Csf2rb (Cytokine receptor common subunit beta), Mus musculus

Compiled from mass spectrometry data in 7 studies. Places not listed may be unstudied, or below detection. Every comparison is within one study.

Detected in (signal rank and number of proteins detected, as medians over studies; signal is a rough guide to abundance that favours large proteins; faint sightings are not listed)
• mast cells [rank 1200 of 6600 (1 study)]
• small intestine [rank 2200 of 5200 (1 study)]
• Ba/F3 cells [rank 3100 of 5700 (1 study)]
• large intestine [rank 3700 of 7300 (1 study)]
• spinal cord macrophages [rank 4400 of 8400 (1 study)]
• stomach [rank 4100 of 7100 (1 study)]

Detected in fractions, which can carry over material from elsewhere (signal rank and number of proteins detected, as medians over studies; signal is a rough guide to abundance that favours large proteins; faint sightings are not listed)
• bone marrow, membranes [rank 2600 of 8900 (1 study)]

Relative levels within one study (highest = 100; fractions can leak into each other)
• small intestine 100, kidney 66, liver 56, large intestine 37, down to lung 14

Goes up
• LPS (100 ng/ml, 24 h) vs untrained — macrophages differentiated in culture from mouse Hoxb8 progenitors with M-CSF — 1.9x (n=4)
• IL-4 vs untreated — cultured primary mouse mast cells — 2.4x (n=4)
• IgE and IL-4 vs untreated — cultured primary mouse mast cells — 2.5x (n=4)
• IL-4 and IL-33 vs untreated — cultured primary mouse mast cells — 2x (n=4)
• IgE, IL-4 and IL-33 vs untreated — cultured primary mouse mast cells — 1.8x (n=4)
• CpG vs mock — MutuDC dendritic cell line from mouse — quantified only in CpG (n=3)
• bafilomycin A1 vs mock — MutuDC dendritic cell line from mouse — quantified only in BafA1 (n=3)

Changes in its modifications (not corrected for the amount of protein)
• S565 phosphorylation (P26955): MEK inhibitor vs DMSO — mouse Ba/F3 pro-B cells expressing JAK2 V617F — quantified only in MEK inhibitor (n=4)
• S754 phosphorylation (P26955): Ybx1 shRNA knockdown vs non-targeting shRNA — mouse Ba/F3 pro-B cells expressing JAK2 V617F — 2x lower (n=4)
• S778 phosphorylation (P26955): Ybx1 shRNA knockdown vs non-targeting shRNA — mouse Ba/F3 pro-B cells expressing JAK2 V617F — 1.6x lower (n=4)
• S789 phosphorylation (P26955): Ybx1 shRNA knockdown vs non-targeting shRNA — mouse Ba/F3 pro-B cells expressing JAK2 V617F — 3.6x lower (n=4)
• S790 phosphorylation (P26955): JAK2 V617F vs wild-type JAK2, both untreated — mouse Ba/F3 pro-B cells expressing JAK2 — 1.6x lower (n=4)
• S790 phosphorylation (P26955): Ybx1 shRNA knockdown vs non-targeting shRNA — mouse Ba/F3 pro-B cells expressing JAK2 V617F — 2.6x lower (n=4)
• T578 phosphorylation (P26955): Ybx1 shRNA knockdown vs non-targeting shRNA — mouse Ba/F3 pro-B cells expressing JAK2 V617F — 2.8x lower (n=4)
• T792 phosphorylation (P26955): Ybx1 shRNA knockdown vs non-targeting shRNA — mouse Ba/F3 pro-B cells expressing JAK2 V617F — 3.2x lower (n=4)